**Cryptococcus neoformans 40S ribosomal protein S8 (CNAG_03198)**

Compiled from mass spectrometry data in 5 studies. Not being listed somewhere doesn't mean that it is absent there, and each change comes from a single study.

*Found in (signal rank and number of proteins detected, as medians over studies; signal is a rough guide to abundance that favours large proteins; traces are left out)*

cultured cells  no. 70 of 2700 (3 studies, 47 to 82)

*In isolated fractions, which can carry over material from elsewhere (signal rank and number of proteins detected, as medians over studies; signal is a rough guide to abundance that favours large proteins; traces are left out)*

cultured cells, cytoplasm  no. 210 of 820 (1 study)

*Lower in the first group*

DMEM at 37°C and 5% CO2 vs YPD at 30°C, wild type [Cryptococcus neoformans KN99 cells]: 1.8-fold (n=4)

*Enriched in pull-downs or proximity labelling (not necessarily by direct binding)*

Dnj4-HA pull-down vs untagged wild-type control [anti-HA pull-downs from Cryptococcus neoformans var. grubii H99 cells grown in YPD]: 2-fold (n=2)